# PC 36:4;O2

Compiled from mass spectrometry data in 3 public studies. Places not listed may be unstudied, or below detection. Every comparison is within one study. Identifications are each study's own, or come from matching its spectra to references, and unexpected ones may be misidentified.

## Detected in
BT-549 cells (Homo sapiens)	1 study
MIA PaCa-2 cells (Homo sapiens)	1 study
TIG-3 cells (Homo sapiens)	1 study

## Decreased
eleostearic acid (25 µM, 8 h) vs vehicle, both with ACSL1 siRNA [human BT-549 breast cancer cells]: 1.5-fold (n=3)